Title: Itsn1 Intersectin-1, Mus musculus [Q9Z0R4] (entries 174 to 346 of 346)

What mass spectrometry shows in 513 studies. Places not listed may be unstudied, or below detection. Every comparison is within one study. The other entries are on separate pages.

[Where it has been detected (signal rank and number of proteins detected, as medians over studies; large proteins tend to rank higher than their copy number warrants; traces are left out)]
- embryonic stem cells; #3000 of 5500 (16 studies, middle half 2300 to 3500)
- splenic red pulp macrophages; #3200 of 6400 (1 study)
- testis; #3500 of 7200 (5 studies, 2400 to 3800)
- stomach; #3600 of 7700 (3 studies, 3400 to 3600)
- ML-1 cells; #3500 of 7000 (1 study)
- intestinal organoids; #2900 of 4600 (1 study)
- lung neutrophils; #2600 of 3800 (1 study)
- ileum; #3300 of 6100 (1 study)
- cardiac outflow tract; #3400 of 6200 (1 study)
- bEnd.3 cells; #3100 of 5300 (2 studies, 3000 to 3300)
- CLU177 cells; #2800 of 4100 (1 study)
- mini-oocytes; #3500 of 6000 (1 study)
- gastrocnemius muscle; #3100 of 4700 (2 studies, 2600 to 3600)
- forearm bone; #3600 of 6400 (1 study)
- kidney; #3500 of 5900 (12 studies, middle half 2600 to 3700)
- BV-2 cells; #3600 of 6200 (3 studies, 2000 to 3900)
- gastruloids; #3400 of 5500 (1 study)
- cultured microglia; #3900 of 7000 (1 study)
- cancer-associated fibroblasts; #3500 of 5500 (1 study)
- small intestine; #3700 of 6000 (2 studies, 2700 to 4700)
- pancreatic epithelial cells; #3500 of 5400 (1 study)
- B cells; #3800 of 6000 (1 study)
- blood myeloid cells; #4000 of 6000 (1 study)
- pancreatic cancer cells; #4400 of 7100 (1 study)
- kidney tubules; #4200 of 6100 (2 studies, 3800 to 4500)
- hippocampal graft (Homo sapiens with Mus musculus); #4700 of 7600 (1 study)
- Th2 cells; #4700 of 7100 (1 study)
- spinal cord macrophages; #5200 of 8400 (1 study)
- pancreas; #5100 of 7900 (1 study)
- MIN6 cells; #5300 of 8300 (1 study)
- Hepa 1-6 cells; #5300 of 7800 (1 study)
- IMG microglial cells; #5400 of 8100 (1 study)
- thymus; #5400 of 8000 (1 study)

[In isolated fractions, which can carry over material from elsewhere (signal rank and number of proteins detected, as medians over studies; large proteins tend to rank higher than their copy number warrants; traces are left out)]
- cerebral cortex, synaptic fraction; #81 of 1700 (1 study)
- cerebral cortex, synaptoneurosomes; #300 of 8600 (1 study)
- brain, membranes; #280 of 3900 (3 studies, 240 to 820)
- Engelbreth-Holm-Swarm sarcoma, extracellular matrix; #370 of 1600 (1 study)
- gastrocnemius muscle, soluble fraction; #610 of 4300 (1 study)
- heart left ventricle, soluble fraction; #700 of 5500 (1 study)
- liver, extracellular matrix; #510 of 2800 (1 study)
- hippocampus, cytosol; #930 of 7800 (1 study)
- cerebral cortex, synaptosomes; #860 of 6400 (2 studies, 630 to 1100)
- brain, synaptic vesicles; #610 of 3100 (1 study)
- hippocampus, FACS-sorted mossy fiber synaptosomes; #560 of 2400 (1 study)
- striatum synaptosomes, synaptosomes; #640 of 2500 (1 study)
- heart, membranes; #930 of 4900 (1 study)
- cerebral cortex, cytosol; #1200 of 8200 (1 study)
- gonadal white adipocytes, culture medium; #1200 of 6900 (1 study)
- brain, synaptoneurosomes; #960 of 4300 (1 study)
- hippocampus, synaptosomes; #1100 of 5000 (3 studies, 560 to 1200)
- early differentiated embryonic stem cells, chromatin; #980 of 4200 (1 study)
- embryonic stem cells, chromatin; #850 of 2900 (1 study)
- GT1-7 cells, mitochondria; #950 of 3400 (1 study)
- inferior colliculus, synaptosome-enriched P2 fraction; #1200 of 4700 (1 study)
- astrocytes, culture medium; #1000 of 3400 (1 study)
- liver, post-nuclear supernatant; #1100 of 3800 (1 study)
- primary myoblasts, cytoplasm; #1100 of 3800 (1 study)
- striatum, synaptosomes; #1600 of 7800 (1 study)
- retina, membranes; #1200 of 4200 (1 study)
- cortical neuron neurites, neurites; #1400 of 4500 (1 study)
- liver, nuclear extract; #1800 of 6500 (1 study)
- cortical neuron soma, soma; #1700 of 5800 (1 study)
- lung, nuclear extract; #1900 of 7400 (1 study)
- liver, cytoplasm; #1900 of 6600 (1 study)

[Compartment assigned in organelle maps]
- plasma membrane; cortical neurons, primary neurons

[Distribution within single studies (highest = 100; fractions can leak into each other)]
- mesangial cells 100, podocytes 38, glomerular endothelial cells 37
- brain 100, liver 44, kidney 30
- morula 100, 8-cell embryo 91, blastocyst 66, 4-cell embryo 59, down to MII oocytes 42
- BV-2 cells 100, cultured microglia 74, microglia 15
- brain 100, liver 40, kidney 31
- brain 100, subcutaneous white adipose tissue 63, liver 62, skeletal muscle 60, down to stomach 27
- dorsal spinal cord 100, dorsal root ganglion 48, sciatic nerve 48, paw skin 30

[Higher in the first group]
- 8-cell embryo vs 4-cell embryo — mouse oocytes and preimplantation embryos — 1.5-fold (n=3)
- trametinib plus nintedanib (7 days) vs untreated — secreted proteins in concentrated culture supernatant of mouse 9091 pancreatic cancer cells — 1.9-fold (n=3)
- Compound 27 Elovl1 inhibitor (5 days) vs vehicle — cytoplasmic fraction of bone marrow cells from INR leukemic mice co-cultured with bone marrow endothelial cells — 1.6-fold (n=3)
- Compound 27 Elovl1 inhibitor (7 days) vs vehicle — membrane fraction of bone marrow cells from INR leukemic mice co-cultured with bone marrow endothelial cells — 1.5-fold (n=3)
- Igf2 GGCT motif deletion vs wild type — C2C12 mouse myoblast cell lysates — 1.6-fold
- 4 weeks high-fat diet then 4 weeks chow vs 8 weeks regular chow — epididymal visceral white adipose tissue of mice — 1.6-fold (n=5)
- 96 h vs 0 h — mouse embryonic stem cell-derived gastruloids — 1.6-fold (n=3)
- 120 h vs 0 h — mouse embryonic stem cell-derived gastruloids — 1.9-fold (n=3)
- LPS (24 h) vs untreated, in Kdm5b knockout cells — immortalized adult-derived mouse microglial (IMG) cells — 1.6-fold (n=3)
- ethanol vs untreated, in wild-type cells — mouse kidney medullary (KM) cells — quantified only in WT EtOH (n=3)
- AML1-ETO-driven vs MLL-AF9-driven leukemia — leukemia stem cell-enriched GFP+Kit+ bone marrow cells from mice transplanted with LSK cells transduced with an oncogene — quantified only in AML1-ETO (n=4)
- E15.5 vs E14 — neocortex lysate of CD-1 mice — 2-fold (n=3)
- valinomycin vs vehicle — mouse NIH-3T3 fibroblasts — quantified only in Valinomycin (n=3)
- postnatal day 5 vs day 2 — oocytes isolated from mouse ovaries — 1.7-fold (n=6)
- postnatal day 10 vs day 5 — oocytes isolated from mouse ovaries — 1.8-fold (n=6)
- postnatal day 15 vs day 10 — oocytes isolated from mouse ovaries — 2.5-fold (n=6)
- Ube2h conditional knockout vs wild type — sorted blood reticulocytes of mice — 1.4-fold (n=3)
- Maea conditional knockout (Vav1-Cre) vs wild type — sorted blood reticulocytes of mice — 1.5-fold (n=2)

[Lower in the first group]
- activated vs naive — primary B cells from mouse lymph nodes — quantified only in Naive (n=3)
- wild-type C. rodentium-attached cells (6 dpi) vs uninfected — EpCAM+ colonic epithelial cells sorted from distal colon of C57BL/6 mice — 1.4-fold (n=3)
- CRM12 C. rodentium-attached cells (6 dpi) vs uninfected — EpCAM+ colonic epithelial cells sorted from distal colon of C57BL/6 mice — 1.3-fold (n=3)
- serum/LIF steady state vs 2iL ground state — mouse E14Tg2a embryonic stem cells — quantified only in 2iL ground state (n=3)
- 2iL to serum/LIF for 1 day vs 2iL — mouse E14Tg2a embryonic stem cells — quantified only in 2iL ground state (n=3)
- unilateral ureteral obstruction vs sham operation — kidney of adult mice — quantified only in Sham (n=5)
- DEN-induced tumor vs nontumor tissue of DEN-treated mice — mitochondria isolated from liver of adult C3H/HeJ mice — 2.2-fold (n=9)
- osmotic stress (sucrose 450 mosm/L, 24 h) vs control medium, both mock transfected — mouse embryonic fibroblast (MEF) cells — 1.7-fold (n=5)
- valinomycin with oleic acid vs valinomycin alone — mouse NIH-3T3 fibroblasts — quantified only in Valinomycin (n=3)

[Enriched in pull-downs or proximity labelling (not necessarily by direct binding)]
- astrocyte TurboID endfoot pull-down vs tdTomato control pull-down, both LPS-injected — streptavidin pull-downs of biotinylated proteins from isolated cortical blood vessels of adult mice with astrocyte-specific AAV expression — quantified only in TurboID LPS (n=3)
- TH-Cre;Rosa26-TurboID biotinylated-protein pull-down vs wild-type without TurboID — streptavidin pull-downs from brainstem of adult mice — 3.1-fold (n=3)
- AP-2 alpha immunoprecipitation vs control IgG immunoprecipitation — anti-AP-2 alpha and control IgG immunoprecipitates from cerebellum of 8-week-old wild-type mice — quantified only in AP-2 alpha IP (n=4)
- PSD-targeted TurboID vs no TurboID — streptavidin pull-downs from somatosensory cortex of Tlx3-Cre mice (layer 5 IT neurons) — 2.4-fold (n=2)
- neurofascin-155-TurboID proximity labelling vs no-TurboID control — streptavidin pull-downs from sternocleidomastoid muscle of biotin-injected mice — quantified only in Nfasc-TurboID (n=2)
- APEX2 labeling vs APEX2-negative control — streptavidin pull-downs from striatum of adult mice with APEX2 expressed in dopaminergic neurons — quantified only in Str APEX2 (n=4)

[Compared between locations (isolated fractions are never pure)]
- MoVes vs large EVs — extracellular vesicles from mouse 4T1 breast cancer cells — 2.3-fold lower (n=3)
- brain capillary fraction vs whole brain lysate — Mus musculus — 2-fold lower (n=4)
- isolated brain endothelial cells vs full brain tissue — Mus musculus — 2.4-fold lower (n=4)
- cerebellum vs hippocampus, males — Mus musculus synaptic membranes — 1.8-fold higher (n=4)
- GFP-positive interneurons vs GFP-negative cells, both from sham mice — Mus musculus — 2.5-fold higher (n=6)
- dorsal spinal cord vs dorsal root ganglia — Mus musculus — 2.1-fold higher (n=6)
- kidney vs brain — Mus musculus — 3.4-fold lower (n=2)
- kidney vs brain — Mus musculus — 3.3-fold lower (n=2)
- kidney vs liver, ZT4 — Mus musculus nuclear extract — 1.6-fold lower (n=3)
- kidney vs liver, ZT7 — Mus musculus nuclear extract — 1.8-fold lower (n=3)
- kidney vs liver, ZT10 — Mus musculus nuclear extract — 1.6-fold lower (n=3)
- liver vs brain — Mus musculus — 2.3-fold lower (n=2)
- liver vs brain — Mus musculus — 2.5-fold lower (n=2)
- mesangial cells vs endothelial cells — Mus musculus — 2.4-fold higher (n=5)
- sorted mast cells vs total peritoneal exudate cells — Mus musculus — 2-fold lower (n=6)

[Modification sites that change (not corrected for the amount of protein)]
- S315 phosphorylation (Q9Z0R4): insulin (100 nM, 10 min) vs no insulin, in control cells — mouse 3T3-L1 adipocytes differentiated in culture — 3.4-fold higher (n=6)
- S315 phosphorylation (Q9Z0R4): insulin (100 nM, 10 min) vs no insulin, in TNF-treated cells — mouse 3T3-L1 adipocytes differentiated in culture — 4.2-fold higher (n=4)
- S315 phosphorylation (Q9Z0R4): insulin (100 nM, 10 min) vs no insulin, in MPQ-treated cells — mouse 3T3-L1 adipocytes differentiated in culture — 2.9-fold higher (n=4)
- S315 phosphorylation (Q9Z0R4): insulin (100 nM, 10 min) vs no insulin, in antimycin A-treated cells — mouse 3T3-L1 adipocytes differentiated in culture — 2.4-fold higher (n=4); this study has 3 more such comparisons
- S315 phosphorylation (Q9Z0R4): HBSS starvation (1 h) vs fed DMEM, in ULK1-re-expressing cells — ULK1/ULK2 double knockout mouse embryonic fibroblasts — 3-fold lower (n=5)
- S315 phosphorylation (Q9Z0R4): long-acting glucagon analogue vs vehicle, chow diet — liver of mice — 1.8-fold higher (n=4)
- S318 phosphorylation (Q9Z0R4): insulin stimulation vs no insulin, both untreated — 3T3-L1 adipocytes differentiated in culture from fibroblasts — quantified only in control insulin (n=4)
- S324 phosphorylation (Q9Z0R4): high KCl (56 mM, 5 min) vs low KCl (5.6 mM, 5 min) — cultured hippocampal neurons from mouse embryos (DIV21) — 1.4-fold higher (n=4)
- S334 phosphorylation (Q9Z0R4): chronic insulin vs untreated, both insulin-stimulated — mouse 3T3-L1 adipocytes differentiated in culture — 1.8-fold higher (n=4)
- S334 phosphorylation (Q9Z0R4): chronic insulin vs untreated, both unstimulated — mouse 3T3-L1 adipocytes differentiated in culture — 2-fold higher (n=4)
- S334 phosphorylation (Q9Z0R4): 450 mOsm/l medium vs 350 mOsm/l control, both at 37 °C — quiescent primary lung fibroblasts from mice, grown to confluence in culture — 2.3-fold higher (n=2)
- S335 phosphorylation (Q9Z0R4): dexamethasone vs untreated, both insulin-stimulated — mouse 3T3-L1 adipocytes differentiated in culture — 1.7-fold lower (n=4)
- S335 phosphorylation (Q9Z0R4): dexamethasone vs untreated, both unstimulated — mouse 3T3-L1 adipocytes differentiated in culture — 1.7-fold lower (n=4)
- S335 phosphorylation (Q9Z0R4): quizartinib (24 h) vs untreated — mouse Ba/F3 cells expressing FLT3-ITD with the insertion in the juxtamembrane domain — 1.5-fold lower (n=4)
- S558 phosphorylation (Q9Z0R4): HBSS starvation (1 h) vs fed DMEM, in ULK1-re-expressing cells — ULK1/ULK2 double knockout mouse embryonic fibroblasts — 1.6-fold higher (n=5)
- S623 phosphorylation (Q9Z0R4): dexamethasone vs untreated, both insulin-stimulated — mouse 3T3-L1 adipocytes differentiated in culture — 3.8-fold higher (n=4)
- S623 phosphorylation (Q9Z0R4): antimycin A vs untreated, both insulin-stimulated — mouse 3T3-L1 adipocytes differentiated in culture — 4.7-fold higher (n=4)
- S623 phosphorylation (Q9Z0R4): dexamethasone vs untreated, both unstimulated — mouse 3T3-L1 adipocytes differentiated in culture — 8.2-fold higher (n=4)
- S623 phosphorylation (Q9Z0R4): antimycin A vs untreated, both unstimulated — mouse 3T3-L1 adipocytes differentiated in culture — 7.1-fold higher (n=4)
- S623 phosphorylation (Q9Z0R4): HBSS starvation (1 h) vs fed DMEM, in ULK1-re-expressing cells — ULK1/ULK2 double knockout mouse embryonic fibroblasts — 2.7-fold lower (n=5)
- S623 phosphorylation (Q9Z0R4): 4OHT induction of cRAF-ErT2 (2 h) vs non-induced, both with DMSO — Erk1-knockout, Erk2-null mouse embryonic stem cells expressing analogue-sensitive Erk2 Q103A and inducible cRAF-ErT2 — 2.7-fold lower (n=3)
- S623 phosphorylation (Q9Z0R4): high KCl (56 mM, 5 min) vs low KCl (5.6 mM, 5 min) — cultured hippocampal neurons from mouse embryos (DIV21) — 1.8-fold higher (n=4)
- S623 phosphorylation (Q9Z0R4): pilocarpine-induced status epilepticus vs mock treatment, both 4 h after, diazepam given to both — hippocampus of adult male C57BL/6N mice — 1.4-fold lower (n=4)
- S737 phosphorylation (Q9Z0R4): high KCl (56 mM, 5 min) vs low KCl (5.6 mM, 5 min) — cultured hippocampal neurons from mouse embryos (DIV21) — 1.5-fold higher (n=4)
- S895 phosphorylation (Q9Z0R4): dexamethasone vs untreated, both unstimulated — mouse 3T3-L1 adipocytes differentiated in culture — 2.1-fold higher (n=4)
- S895 phosphorylation (Q9Z0R4): TNF vs untreated, both unstimulated — mouse 3T3-L1 adipocytes differentiated in culture — 1.5-fold lower (n=4)
- S895 phosphorylation (Q9Z0R4): 24 h of epiblast-like cell induction vs untreated — mouse embryonic stem cells (E14TG2a) differentiated towards epiblast-like cells — 3.3-fold lower (n=4)
- S895 phosphorylation (Q9Z0R4): 72 h of epiblast-like cell induction vs untreated — mouse embryonic stem cells (E14TG2a) differentiated towards epiblast-like cells — 5.2-fold lower (n=4)
- S895 phosphorylation (Q9Z0R4): high KCl (56 mM, 5 min) vs low KCl (5.6 mM, 5 min) — cultured hippocampal neurons from mouse embryos (DIV21) — 1.6-fold lower (n=4)
- S897 phosphorylation (Q9Z0R4): dexamethasone vs untreated, both insulin-stimulated — mouse 3T3-L1 adipocytes differentiated in culture — 1.6-fold lower (n=4)
- S897 phosphorylation (Q9Z0R4): dexamethasone vs untreated, both unstimulated — mouse 3T3-L1 adipocytes differentiated in culture — 1.6-fold lower (n=4)
- S897 phosphorylation (Q9Z0R4): 72 h of epiblast-like cell induction vs untreated — mouse embryonic stem cells (E14TG2a) differentiated towards epiblast-like cells — 5.8-fold lower (n=4)
- S897 phosphorylation (Q9Z0R4): high KCl (56 mM, 5 min) vs low KCl (5.6 mM, 5 min) — cultured hippocampal neurons from mouse embryos (DIV21) — 1.7-fold lower (n=4)
- S971 phosphorylation (Q9Z0R4): dexamethasone vs untreated, both insulin-stimulated — mouse 3T3-L1 adipocytes differentiated in culture — 1.8-fold higher (n=4)
- S971 phosphorylation (Q9Z0R4): TNF vs untreated, both insulin-stimulated — mouse 3T3-L1 adipocytes differentiated in culture — 1.6-fold lower (n=4)
- S971 phosphorylation (Q9Z0R4): antimycin A vs untreated, both insulin-stimulated — mouse 3T3-L1 adipocytes differentiated in culture — 1.5-fold higher (n=4)
- S971 phosphorylation (Q9Z0R4): dexamethasone vs untreated, both unstimulated — mouse 3T3-L1 adipocytes differentiated in culture — 2.6-fold higher (n=4)
- S971 phosphorylation (Q9Z0R4): HBSS starvation (1 h) vs fed DMEM, in ULK1-re-expressing cells — ULK1/ULK2 double knockout mouse embryonic fibroblasts — 1.8-fold lower (n=5)
- S971 phosphorylation (Q9Z0R4): 1 h of epiblast-like cell induction vs untreated — mouse embryonic stem cells (E14TG2a) differentiated towards epiblast-like cells — 3.8-fold lower (n=4)
- S971 phosphorylation (Q9Z0R4): 72 h of epiblast-like cell induction vs untreated — mouse embryonic stem cells (E14TG2a) differentiated towards epiblast-like cells — 6.2-fold lower (n=4)
- S971 phosphorylation (Q9Z0R4): high KCl (56 mM, 5 min) vs low KCl (5.6 mM, 5 min) — cultured hippocampal neurons from mouse embryos (DIV21) — 1.6-fold higher (n=4)
- S971 phosphorylation (Q9Z0R4): 32 °C vs 37 °C, both in 350 mOsm/l medium — quiescent primary lung fibroblasts from mice, grown to confluence in culture — 1.7-fold lower (n=2)
- S979 phosphorylation (Q9Z0R4): BCNU and auranofin (2 h) vs untreated, both without insulin — 3T3-L1 adipocytes differentiated in culture from fibroblasts — 2.6-fold lower (n=4)
- S979 phosphorylation (Q9Z0R4): BCNU and auranofin (2 h) vs untreated, both stimulated with insulin — 3T3-L1 adipocytes differentiated in culture from fibroblasts — 2.3-fold lower (n=4)
- S979 phosphorylation (Q9Z0R4): high KCl (56 mM, 5 min) vs low KCl (5.6 mM, 5 min) — cultured hippocampal neurons from mouse embryos (DIV21) — 2.4-fold lower (n=4)
- S979 phosphorylation (Q9Z0R4): compound 258 (2 h) vs vehicle (2 h) — muscle bundles of mice — 4.3-fold lower (n=5)
- S982 phosphorylation (Q9Z0R4): high KCl (56 mM, 5 min) vs low KCl (5.6 mM, 5 min) — cultured hippocampal neurons from mouse embryos (DIV21) — 1.5-fold lower (n=4)
- S988 phosphorylation (Q9Z0R4): TNF vs untreated, both unstimulated — mouse 3T3-L1 adipocytes differentiated in culture — 1.5-fold lower (n=4)
- S988 phosphorylation (Q9Z0R4): high KCl (56 mM, 5 min) vs low KCl (5.6 mM, 5 min) — cultured hippocampal neurons from mouse embryos (DIV21) — 2.4-fold lower (n=4)
- T970 phosphorylation (Q9Z0R4): insulin (100 nM, 10 min) vs no insulin, in control cells — mouse 3T3-L1 adipocytes differentiated in culture — 7.2-fold higher (n=6)
- T970 phosphorylation (Q9Z0R4): insulin (100 nM, 10 min) vs no insulin, in TNF-treated cells — mouse 3T3-L1 adipocytes differentiated in culture — 2.8-fold higher (n=4)
- T970 phosphorylation (Q9Z0R4): insulin (100 nM, 10 min) vs no insulin, in MPQ-treated cells — mouse 3T3-L1 adipocytes differentiated in culture — 8.2-fold higher (n=4)
- T970 phosphorylation (Q9Z0R4): insulin (100 nM, 10 min) vs no insulin, in antimycin A-treated cells — mouse 3T3-L1 adipocytes differentiated in culture — 7-fold higher (n=4); this study has 4 more such comparisons